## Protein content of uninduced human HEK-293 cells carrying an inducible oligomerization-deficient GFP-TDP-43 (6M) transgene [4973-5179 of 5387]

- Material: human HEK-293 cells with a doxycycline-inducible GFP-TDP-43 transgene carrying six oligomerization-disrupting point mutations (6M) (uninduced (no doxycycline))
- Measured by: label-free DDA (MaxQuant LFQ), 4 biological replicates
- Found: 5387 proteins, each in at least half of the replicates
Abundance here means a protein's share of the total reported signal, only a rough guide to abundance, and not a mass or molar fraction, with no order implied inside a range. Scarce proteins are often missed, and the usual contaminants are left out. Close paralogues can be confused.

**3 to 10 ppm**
{"gene_name": "ABRAXAS1", "protein": "BRCA1-A complex subunit Abraxas 1"}
{"gene_name": "ADAMTS1", "protein": "A disintegrin and metalloproteinase with thrombospondin motifs 1"}
{"gene_name": "AGGF1", "protein": "Angiogenic factor with G patch and FHA domains 1"}
{"gene_name": "ALG2", "protein": "Alpha-1,3/1,6-mannosyltransferase ALG2"}
{"gene_name": "ALKBH4", "protein": "Alpha-ketoglutarate-dependent dioxygenase alkB homolog 4"}
{"gene_name": "ALKBH8", "protein": "tRNA (carboxymethyluridine(34)-5-O)-methyltransferase ALKBH8"}
{"gene_name": "AMD1", "protein": "S-adenosylmethionine decarboxylase proenzyme"}
{"gene_name": "AMFR", "protein": "E3 ubiquitin-protein ligase AMFR"}
{"gene_name": "APC", "protein": "Adenomatous polyposis coli protein"}
{"gene_name": "ARHGAP19", "protein": "Rho GTPase-activating protein 19"}
{"gene_name": "ARHGAP21", "protein": "Rho GTPase-activating protein 21"}
{"gene_name": "ARHGAP8", "protein": "Rho GTPase-activating protein 8"}
{"gene_name": "ARID3B", "protein": "AT-rich interactive domain-containing protein 3B"}
{"gene_name": "ARMCX2", "protein": "Armadillo repeat-containing X-linked protein 2"}
{"gene_name": "ARSA", "protein": "Arylsulfatase A"}
{"gene_name": "ASAP1", "protein": "Arf-GAP with SH3 domain, ANK repeat and PH domain-containing protein 1"}
{"gene_name": "ASH1L", "protein": "Histone-lysine N-methyltransferase ASH1L"}
{"gene_name": "ATF6", "protein": "Cyclic AMP-dependent transcription factor ATF-6 alpha"}
{"gene_name": "ATL1", "protein": "Atlastin-1"}
{"gene_name": "ATL3", "protein": "Atlastin-3"}
{"gene_name": "ATP7A", "protein": "Copper-transporting ATPase 1"}
{"gene_name": "BAD", "protein": "Bcl2-associated agonist of cell death"}
{"gene_name": "BCS1L", "protein": "Mitochondrial chaperone BCS1"}
{"gene_name": "BOLA1", "protein": "BolA-like protein 1"}
{"gene_name": "C15orf39", "protein": "Uncharacterized protein C15orf39"}
{"gene_name": "CABIN1", "protein": "Calcineurin-binding protein cabin-1"}
{"gene_name": "CCDC158", "protein": "Coiled-coil domain-containing protein 158"}
{"gene_name": "CCDC18", "protein": "Coiled-coil domain-containing protein 18"}
{"gene_name": "CCNH", "protein": "Cyclin-H"}
{"gene_name": "CDK17", "protein": "Cyclin-dependent kinase 17"}
{"gene_name": "CENPQ", "protein": "Centromere protein Q"}
{"gene_name": "CEP112", "protein": "Centrosomal protein of 112 kDa"}
{"gene_name": "CPEB4", "protein": "Cytoplasmic polyadenylation element-binding protein 4"}
{"gene_name": "CTNNAL1", "protein": "Alpha-catulin"}
{"gene_name": "CTSV", "protein": "Cathepsin L2"}
{"gene_name": "CUL7", "protein": "Cullin-7"}
{"gene_name": "CYTH1", "protein": "Cytohesin-1"}
{"gene_name": "DCAF11", "protein": "DDB1- and CUL4-associated factor 11"}
{"gene_name": "DDX59", "protein": "Probable ATP-dependent RNA helicase DDX59"}
{"gene_name": "DHRS1", "protein": "Dehydrogenase/reductase SDR family member 1"}
{"gene_name": "DHRS3", "protein": "Short-chain dehydrogenase/reductase 3"}
{"gene_name": "DHX35", "protein": "Probable ATP-dependent RNA helicase DHX35"}
{"gene_name": "DNA2", "protein": "DNA replication ATP-dependent helicase/nuclease DNA2"}
{"gene_name": "DYM", "protein": "Dymeclin"}
{"gene_name": "EFCAB14", "protein": "EF-hand calcium-binding domain-containing protein 14"}
{"gene_name": "ERAP1", "protein": "Endoplasmic reticulum aminopeptidase 1"}
{"gene_name": "EXTL2", "protein": "Exostosin-like 2"}
{"gene_name": "FBXO30", "protein": "F-box only protein 30"}
{"gene_name": "FEM1B", "protein": "Protein fem-1 homolog B"}
{"gene_name": "FKBP9/FKBP9P1", "protein": "Peptidyl-prolyl cis-trans isomerase FKBP9"}
{"gene_name": "FUT11", "protein": "GDP-fucose protein O-fucosyltransferase 4"}
{"gene_name": "GALNT1", "protein": "Polypeptide N-acetylgalactosaminyltransferase 1"}
{"gene_name": "GGNBP2", "protein": "Gametogenetin-binding protein 2"}
{"gene_name": "GJA1", "protein": "Gap junction alpha-1 protein"}
{"gene_name": "GKAP1", "protein": "G kinase-anchoring protein 1"}
{"gene_name": "GNG7", "protein": "Guanine nucleotide-binding protein G(I)/G(S)/G(O) subunit gamma-7"}
{"gene_name": "GPBP1", "protein": "Vasculin"}
{"gene_name": "GPN3", "protein": "GPN-loop GTPase 3"}
{"gene_name": "GPRC5A", "protein": "Retinoic acid-induced protein 3"}
{"gene_name": "GRN", "protein": "Progranulin"}
{"gene_name": "GSTCD", "protein": "Glutathione S-transferase C-terminal domain-containing protein"}
{"gene_name": "GTF2H5", "protein": "General transcription factor IIH subunit 5"}
{"gene_name": "HAUS2", "protein": "HAUS augmin-like complex subunit 2"}
{"gene_name": "HIRA", "protein": "Protein HIRA"}
{"gene_name": "HOXA5", "protein": "Homeobox protein Hox-A5"}
{"gene_name": "HSD17B11", "protein": "Estradiol 17-beta-dehydrogenase 11"}
{"gene_name": "HYCC1", "protein": "Hyccin"}
{"gene_name": "ICE2", "protein": "Little elongation complex subunit 2"}
{"gene_name": "INPP5A", "protein": "Inositol polyphosphate-5-phosphatase A"}
{"gene_name": "IP6K1", "protein": "Inositol hexakisphosphate kinase 1"}
{"gene_name": "JUND", "protein": "Transcription factor JunD"}
{"gene_name": "KAT6A", "protein": "Histone acetyltransferase KAT6A"}
{"gene_name": "LAMA5", "protein": "Laminin subunit alpha-5"}
{"gene_name": "LARP1B", "protein": "La-related protein 1B"}
{"gene_name": "LYSMD1", "protein": "LysM and putative peptidoglycan-binding domain-containing protein 1"}
{"gene_name": "LYSMD2", "protein": "LysM and putative peptidoglycan-binding domain-containing protein 2"}
{"gene_name": "MACO1", "protein": "Macoilin"}
{"gene_name": "MAF1", "protein": "Repressor of RNA polymerase III transcription MAF1 homolog"}
{"gene_name": "MAGI1", "protein": "Membrane-associated guanylate kinase, WW and PDZ domain-containing protein 1"}
{"gene_name": "MAPK12", "protein": "Mitogen-activated protein kinase 12"}
{"gene_name": "MBIP", "protein": "MAP3K12-binding inhibitory protein 1"}
{"gene_name": "MCRS1", "protein": "Microspherule protein 1"}
{"gene_name": "MED26", "protein": "Mediator of RNA polymerase II transcription subunit 26"}
{"gene_name": "MIDEAS", "protein": "Mitotic deacetylase-associated SANT domain protein"}
{"gene_name": "MIEF1", "protein": "Mitochondrial dynamics protein MIEF1"}
{"gene_name": "MMS22L", "protein": "Protein MMS22-like"}
{"gene_name": "MTMR2", "protein": "Phosphatidylinositol-3,5-bisphosphate 3-phosphatase MTMR2"}
{"gene_name": "MTUS1", "protein": "Microtubule-associated tumor suppressor 1"}
{"gene_name": "MYO19", "protein": "Unconventional myosin-XIX"}
{"gene_name": "NCEH1", "protein": "Neutral cholesterol ester hydrolase 1"}
{"gene_name": "NDEL1", "protein": "Nuclear distribution protein nudE-like 1"}
{"gene_name": "NEURL4", "protein": "Neuralized-like protein 4"}
{"gene_name": "NFIC", "protein": "Nuclear factor 1 C-type"}
{"gene_name": "NGLY1", "protein": "Peptide-N(4)-(N-acetyl-beta-glucosaminyl)asparagine amidase"}
{"gene_name": "NUDT10/NUDT11", "protein": "Diphosphoinositol polyphosphate phosphohydrolase 3-alpha"}
{"gene_name": "OBI1", "protein": "ORC ubiquitin ligase 1"}
{"gene_name": "OSBPL2", "protein": "Oxysterol-binding protein-related protein 2"}
{"gene_name": "P3H3", "protein": "Prolyl 3-hydroxylase 3"}
{"gene_name": "PCIF1", "protein": "mRNA (2'-O-methyladenosine-N(6)-)-methyltransferase"}
{"gene_name": "PDPR", "protein": "Pyruvate dehydrogenase phosphatase regulatory subunit, mitochondrial"}
{"gene_name": "PKN3", "protein": "Serine/threonine-protein kinase N3"}
{"gene_name": "PKNOX1", "protein": "Homeobox protein PKNOX1"}
{"gene_name": "PKP4", "protein": "Plakophilin-4"}
{"gene_name": "POGLUT1", "protein": "Protein O-glucosyltransferase 1"}
{"gene_name": "POLR2M", "protein": "DNA-directed RNA polymerase II subunit GRINL1A"}
{"gene_name": "PPP1R3D", "protein": "Protein phosphatase 1 regulatory subunit 3D"}
{"gene_name": "PROSER2", "protein": "Proline and serine-rich protein 2"}
{"gene_name": "QTRT2", "protein": "Queuine tRNA-ribosyltransferase accessory subunit 2"}
{"gene_name": "RAB38", "protein": "Ras-related protein Rab-38"}
{"gene_name": "RABGEF1", "protein": "Rab5 GDP/GTP exchange factor"}
{"gene_name": "RADX", "protein": "RPA-related protein RADX"}
{"gene_name": "RGPD5/RGPD8", "protein": "RANBP2-like and GRIP domain-containing protein 5/6"}
{"gene_name": "RMC1", "protein": "Regulator of MON1-CCZ1 complex"}
{"gene_name": "RMND1", "protein": "Required for meiotic nuclear division protein 1 homolog"}
{"gene_name": "RNF187", "protein": "E3 ubiquitin-protein ligase RNF187"}
{"gene_name": "RRAS2", "protein": "Ras-related protein R-Ras2"}
{"gene_name": "RTL8A/RTL8C/RTL8B", "protein": "Retrotransposon Gag-like protein 8A"}
{"gene_name": "RYBP", "protein": "RING1 and YY1-binding protein"}
{"gene_name": "SDC4", "protein": "Syndecan-4"}
{"gene_name": "SELENON", "protein": "Selenoprotein N"}
{"gene_name": "SEPTIN10", "protein": "Septin-10"}
{"gene_name": "SKI", "protein": "Ski oncogene"}
{"gene_name": "SLC35F2", "protein": "Solute carrier family 35 member F2"}
{"gene_name": "SMARCAL1", "protein": "SWI/SNF-related matrix-associated actin-dependent regulator of chromatin subfamily A-like protein 1"}
{"gene_name": "SMCR8", "protein": "Guanine nucleotide exchange protein SMCR8"}
{"gene_name": "SMG6", "protein": "Telomerase-binding protein EST1A"}
{"gene_name": "SRSF8", "protein": "Serine/arginine-rich splicing factor 8"}
{"gene_name": "SS18L2", "protein": "SS18-like protein 2"}
{"gene_name": "STIM2", "protein": "Stromal interaction molecule 2"}
{"gene_name": "SURF1", "protein": "Surfeit locus protein 1"}
{"gene_name": "SYP", "protein": "Synaptophysin"}
{"gene_name": "SZRD1", "protein": "SUZ RNA-binding domain-containing"}
{"gene_name": "TANGO6", "protein": "Transport and Golgi organization protein 6 homolog"}
{"gene_name": "TAP1", "protein": "Antigen peptide transporter 1"}
{"gene_name": "TAP2", "protein": "Antigen peptide transporter 2"}
{"gene_name": "TASOR2", "protein": "Protein TASOR 2"}
{"gene_name": "TDRP", "protein": "Testis development-related protein"}
{"gene_name": "TLX1", "protein": "T-cell leukemia homeobox protein 1"}
{"gene_name": "TMT1A", "protein": "Thiol S-methyltransferase TMT1A"}
{"gene_name": "TRAF4", "protein": "TNF receptor-associated factor 4"}
{"gene_name": "TRAM1", "protein": "Translocating chain-associated membrane protein 1"}
{"gene_name": "TSHZ3", "protein": "Teashirt homolog 3"}
{"gene_name": "TTC28", "protein": "Tetratricopeptide repeat protein 28"}
{"gene_name": "TTI2", "protein": "TELO2-interacting protein 2"}
{"gene_name": "TUBGCP6", "protein": "Gamma-tubulin complex component 6"}
{"gene_name": "UBE2A", "protein": "Ubiquitin-conjugating enzyme E2 A"}
{"gene_name": "UBE2J2", "protein": "Ubiquitin-conjugating enzyme E2 J2"}
{"gene_name": "UBP1", "protein": "Upstream-binding protein 1"}
{"gene_name": "UGGT2", "protein": "UDP-glucose:glycoprotein glucosyltransferase 2"}
{"gene_name": "USP32", "protein": "Ubiquitin carboxyl-terminal hydrolase 32"}
{"gene_name": "VAMP4", "protein": "Vesicle-associated membrane protein 4"}
{"gene_name": "VASP", "protein": "Vasodilator-stimulated phosphoprotein"}
{"gene_name": "VGLL4", "protein": "Transcription cofactor vestigial-like protein 4"}
{"gene_name": "WDR45", "protein": "WD repeat domain phosphoinositide-interacting protein 4"}
{"gene_name": "WNK2", "protein": "Serine/threonine-protein kinase WNK2"}
{"gene_name": "XPO4", "protein": "Exportin-4"}
{"gene_name": "YY1AP1/GON4L", "protein": "YY1-associated protein 1"}
{"gene_name": "ZFPL1", "protein": "Zinc finger protein-like 1"}
{"gene_name": "ZKSCAN8", "protein": "Zinc finger protein with KRAB and SCAN domains 8"}
{"gene_name": "ZMYM1", "protein": "Zinc finger MYM-type protein 1"}
{"gene_name": "ZNF146", "protein": "Zinc finger protein OZF"}
{"gene_name": "ZNF592", "protein": "Zinc finger protein 592"}
{"gene_name": "ZNRF2", "protein": "E3 ubiquitin-protein ligase ZNRF2"}
{"gene_name": "ZZZ3", "protein": "ZZ-type zinc finger-containing protein 3"}

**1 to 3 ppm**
{"gene": "AGPAT1", "name": "1-acyl-sn-glycerol-3-phosphate acyltransferase alpha"}
{"gene": "ASPM", "name": "Abnormal spindle-like microcephaly-associated protein"}
{"gene": "BCL7A", "name": "B-cell CLL/lymphoma 7 protein family member A"}
{"gene": "BLOC1S3", "name": "Biogenesis of lysosome-related organelles complex 1 subunit 3"}
{"gene": "BSDC1", "name": "BSD domain-containing protein 1"}
{"gene": "C2orf69", "name": "Mitochondrial protein C2orf69"}
{"gene": "CINP", "name": "Cyclin-dependent kinase 2-interacting protein"}
{"gene": "COG8", "name": "Conserved oligomeric Golgi complex subunit 8"}
{"gene": "CSNK1D", "name": "Casein kinase I isoform delta"}
{"gene": "CXXC1", "name": "CXXC-type zinc finger protein 1"}
{"gene": "ERCC1", "name": "DNA excision repair protein ERCC-1"}
{"gene": "FANCG", "name": "Fanconi anemia group G protein"}
{"gene": "FUNDC2", "name": "FUN14 domain-containing protein 2"}
{"gene": "HPS3", "name": "BLOC-2 complex member HPS3"}
{"gene": "HS1BP3", "name": "HCLS1-binding protein 3"}
{"gene": "ICE1", "name": "Little elongation complex subunit 1"}
{"gene": "KANSL3", "name": "KAT8 regulatory NSL complex subunit 3"}
{"gene": "KDM4A", "name": "Lysine-specific demethylase 4A"}
{"gene": "KXD1", "name": "KxDL motif-containing protein 1"}
{"gene": "LIAS", "name": "Lipoyl synthase, mitochondrial"}
{"gene": "MGAT5", "name": "Alpha-1,6-mannosylglycoprotein 6-beta-N-acetylglucosaminyltransferase A"}
{"gene": "MTCH1", "name": "Mitochondrial carrier homolog 1"}
{"gene": "NAGLU", "name": "Alpha-N-acetylglucosaminidase"}
{"gene": "NKIRAS1", "name": "NF-kappa-B inhibitor-interacting Ras-like protein 1"}
{"gene": "NMNAT1", "name": "Nicotinamide/nicotinic acid mononucleotide adenylyltransferase 1"}
{"gene": "PAN2", "name": "PAN2-PAN3 deadenylation complex catalytic subunit PAN2"}
{"gene": "RAB3A", "name": "Ras-related protein Rab-3A"}
{"gene": "RRN3", "name": "RNA polymerase I-specific transcription initiation factor RRN3"}
{"gene": "SDC2", "name": "Syndecan-2"}
{"gene": "SDK2", "name": "Protein sidekick-2"}
{"gene": "SETD1B", "name": "Histone-lysine N-methyltransferase SETD1B"}
{"gene": "SLC27A3", "name": "Long-chain fatty acid transport protein 3"}
{"gene": "SLC7A6OS", "name": "Probable RNA polymerase II nuclear localization protein SLC7A6OS"}
{"gene": "TATDN3", "name": "Deoxyribonuclease TATDN3"}
{"gene": "TBC1D22A", "name": "TBC1 domain family member 22A"}
{"gene": "TFB1M", "name": "Dimethyladenosine transferase 1, mitochondrial"}
{"gene": "TRPT1", "name": "tRNA 2'-phosphotransferase 1"}
{"gene": "UBE2F", "name": "NEDD8-conjugating enzyme UBE2F"}
{"gene": "UEVLD", "name": "Ubiquitin-conjugating enzyme E2 variant 3"}
{"gene": "VEZF1", "name": "Vascular endothelial zinc finger 1"}
{"gene": "WBP4", "name": "WW domain-binding protein 4"}
{"gene": "WDR91", "name": "WD repeat-containing protein 91"}
{"gene": "ZNF451", "name": "E3 SUMO-protein ligase ZNF451"}